Gamma-soluble NSF attachment protein (GSNAP) in Arabidopsis thaliana

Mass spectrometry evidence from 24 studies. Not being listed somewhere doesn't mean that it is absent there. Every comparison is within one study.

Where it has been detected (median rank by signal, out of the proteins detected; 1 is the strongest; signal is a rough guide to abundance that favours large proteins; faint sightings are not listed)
shoot: #2100 of 5200 (4 studies, 1100 to 2200)
root: #2600 of 7100 (4 studies, 2200 to 3200)
seedling: #2400 of 5000 (7 studies, 880 to 3900)
whole plant: #2600 of 5600 (4 studies, 2200 to 2800)
cell suspension culture: #2500 of 4800 (1 study)
seed: #3800 of 7800 (1 study)
leaf: #3000 of 4300 (1 study)

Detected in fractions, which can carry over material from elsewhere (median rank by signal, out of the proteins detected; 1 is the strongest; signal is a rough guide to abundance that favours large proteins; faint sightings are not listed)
cultured cells, clathrin-coated vesicles: #480 of 3400 (1 study)
root, plasma membrane: #680 of 4800 (1 study)
seed, polysomes: #1400 of 6400 (1 study)

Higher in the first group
150 mM NaCl for 2 days vs untreated, in Col-0 [seedlings of Arabidopsis thaliana Col-0]: 2.3× (n=3)

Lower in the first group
pNHP1 line vs wild type [leaves of 28-day-old Arabidopsis thaliana plants]: 5.4× (n=3)
pNHP2 line vs wild type [leaves of 28-day-old Arabidopsis thaliana plants]: 5.5× (n=3)
48 h white light vs 0 h (etiolated) [whole seedlings of Arabidopsis thaliana Col-0 grown 3 days in the dark]: 1.8× (n=3)
72 h white light vs 0 h (etiolated) [whole seedlings of Arabidopsis thaliana Col-0 grown 3 days in the dark]: 2.3× (n=3)
96 h white light vs 0 h (etiolated) [whole seedlings of Arabidopsis thaliana Col-0 grown 3 days in the dark]: 2.5× (n=3)